Title: Rattus norvegicus Dynactin subunit 2 (Dctn2)

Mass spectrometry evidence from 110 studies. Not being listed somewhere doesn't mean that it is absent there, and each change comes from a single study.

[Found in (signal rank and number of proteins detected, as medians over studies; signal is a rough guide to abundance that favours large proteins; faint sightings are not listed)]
- visual cortex  no. 110 of 1900 (1 study)
- oligodendrocyte precursor cells  no. 180 of 3400 (1 study)
- cortical neurons  no. 190 of 3300 (2 studies, 170 to 210)
- lateral septum  no. 260 of 3800 (1 study)
- cerebellar white matter  no. 290 of 4900 (1 study)
- cerebellum molecular layer  no. 310 of 5100 (1 study)
- spermatids  no. 280 of 4200 (1 study)
- spermatocytes  no. 300 of 4300 (1 study)
- medial prefrontal cortex  no. 310 of 4500 (1 study)
- nucleus accumbens  no. 360 of 5900 (2 studies, 270 to 450)
- hippocampus  no. 340 of 4200 (10 studies, middle half 330 to 380)
- Sertoli cells  no. 350 of 4400 (1 study)
- medial amygdala  no. 370 of 4500 (1 study)
- neurointermediate lobe of pituitary  no. 490 of 7400 (2 studies, 420 to 560)
- right atrium  no. 440 of 5700 (1 study)
- left atrium  no. 440 of 5600 (1 study)
- INS-1E cells  no. 480 of 6300 (2 studies, 120 to 830)
- INS-1 832/13 cells  no. 360 of 3200 (1 study)
- frontal cortex  no. 490 of 5800 (2 studies, 420 to 560)
- RCS cells  no. 380 of 3400 (1 study)
- PC12 cells  no. 400 of 3600 (3 studies, 400 to 960)
- brain  no. 380 of 3000 (8 studies, middle half 320 to 420)
- neocortex  no. 400 of 3300 (1 study)
- spinal cord  no. 530 of 5500 (4 studies, 390 to 1900)
- cardiac fibroblasts  no. 380 of 2800 (1 study)
- cardiomyocytes  no. 450 of 3500 (4 studies, 280 to 640)
- lung  no. 540 of 5100 (3 studies, 430 to 640)
- trigeminal ganglion  no. 550 of 4800 (1 study)
- spleen  no. 430 of 2600 (1 study)
- NR8383 cells  no. 520 of 3700 (2 studies, 430 to 600)
- left ventricle  no. 640 of 5400 (1 study)
- INS-1 cells  no. 660 of 5000 (1 study)
- heart ventricle  no. 440 of 2100 (1 study)
- testis  no. 530 of 3000 (4 studies, 450 to 610)
- astrocytes  no. 470 of 2200 (2 studies, 420 to 510)
- prostate  no. 670 of 3900 (1 study)
- retina  no. 250 of 520 (2 studies, 120 to 380)
- NR8383 macrophages  no. 400 of 1300 (1 study)
- right ventricle  no. 620 of 3200 (2 studies, 590 to 650)
- heart left ventricle  no. 640 of 3300 (4 studies, 310 to 890)
- glomerulus  no. 890 of 6200 (1 study)
- heart  no. 660 of 3200 (10 studies, middle half 520 to 820)
- cultured neuronal cells  no. 940 of 6300 (1 study)
- thymus  no. 750 of 3800 (1 study)
- submandibular gland  no. 840 of 4700 (1 study)
- spinal dorsal horn  no. 520 of 1700 (1 study)
- C6 cells  no. 470 of 1300 (1 study)
- kidney  no. 850 of 4000 (6 studies, 660 to 940)
- skeletal muscle  no. 690 of 2600 (2 studies, 600 to 780)
- ependymal cells  no. 480 of 1100 (1 study)
- cochlea  no. 640 of 2000 (1 study)
- kidney tubules  no. 1100 of 5900 (1 study)
- bone marrow mesenchymal stromal cells  no. 1200 of 7300 (1 study)
- colon  no. 650 of 1800 (1 study)
- atrial cardiomyocytes  no. 1100 of 4400 (1 study)
- cardiomyocyte-neuron co-culture  no. 880 of 2500 (1 study)
- bronchoalveolar lavage fluid  no. 590 of 1100 (1 study)
- cerebral cortex  no. 1100 of 3900 (1 study)
- ovary  no. 930 of 2400 (1 study)
- primitive heart tube  no. 1600 of 7100 (1 study)
- heart primordium  no. 1700 of 7200 (1 study)
- liver  no. 1200 of 3400 (11 studies, middle half 980 to 1300)
- muscle  no. 860 of 1400 (1 study)
- R28 cells  no. 2300 of 4200 (1 study)

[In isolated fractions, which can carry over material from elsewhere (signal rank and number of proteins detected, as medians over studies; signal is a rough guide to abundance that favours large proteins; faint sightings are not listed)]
- spermatids, manchette  no. 120 of 1700 (1 study)
- INS-1E cells, cytoplasm  no. 290 of 6800 (1 study)
- striatum, membranes  no. 320 of 2400 (1 study)
- cultured neurons, membranes  no. 320 of 2300 (1 study)
- hippocampus, synaptoneurosomes  no. 410 of 3800 (1 study)
- prefrontal cortex, non-synaptic mitochondria  no. 210 of 960 (1 study)
- prefrontal cortex, synaptosomes  no. 300 of 1800 (1 study)
- frontal cortex, synaptosomes  no. 610 of 6700 (1 study)
- hippocampus, synaptosomes  no. 340 of 2100 (1 study)
- cardiomyocytes, membranes and myofilaments  no. 320 of 1500 (1 study)
- brain, synaptic vesicles  no. 480 of 3200 (1 study)
- INS-1E cells, nucleus  no. 990 of 9300 (1 study)
- right ventricle, mitochondria  no. 600 of 2500 (1 study)
- INS-1E cells, membranes  no. 2100 of 9300 (1 study)

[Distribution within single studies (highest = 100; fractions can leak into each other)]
- brain 100, testis 52, lung 49, heart 45, down to liver 21
- brain 100, testis 62, kidney 43, liver 32
- fractions of INS-1E cells: cytoplasm 100, nucleus 28, whole 24, membranes 7

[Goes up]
- myocardial infarction vs sham operation, 15 days after operation, in heart tissue of rats: 1.5x (n=3)
- 15 days vs day of myocardial infarction, untreated, in heart tissue of rats: 1.7x (n=3)
- 3 days of differentiation vs undifferentiated myoblasts, in membrane-enriched fraction of rat L6 myoblast cell line differentiated into myotubes: 1.4x (n=3)
- 7-day myotubes vs undifferentiated myoblasts, in membrane-enriched fraction of rat L6 myoblast cell line differentiated into myotubes: 1.8x (n=3)

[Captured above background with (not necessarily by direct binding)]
- biotinylated (+H2O2) vs non-activated (-H2O2) Cavβ2b-APEX2 pull-down, in streptavidin pull-downs from adult rat cardiomyocytes expressing Cavβ2b-V5-APEX2, treated with biotin-phenol: quantified only in with H2O2 (n=3)

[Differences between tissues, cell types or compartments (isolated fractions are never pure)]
- brain vs liver, in Rattus norvegicus: 3.1x higher (n=3)
- defect callus with scaffold vs contralateral bone, non-diabetic rats, 21 days, in femoral bone tissue of rats: 1.3x higher (n=4)
- cytoplasm vs total lysate, in Rattus norvegicus INS-1E cells: 3x higher (n=3)
- membrane fraction vs total lysate, in Rattus norvegicus INS-1E cells: 3.8x lower (n=3)
- liver vs brain, in Rattus norvegicus: 4.9x lower (n=8, technical repeats)
- skeletal muscle vs liver, both fresh frozen, in Rattus norvegicus: 1.7x higher (n=4)
- testis vs liver, both fresh frozen, in Rattus norvegicus: 4.3x higher (n=4)
- testis vs liver, in Rattus norvegicus: 1.9x higher (n=3)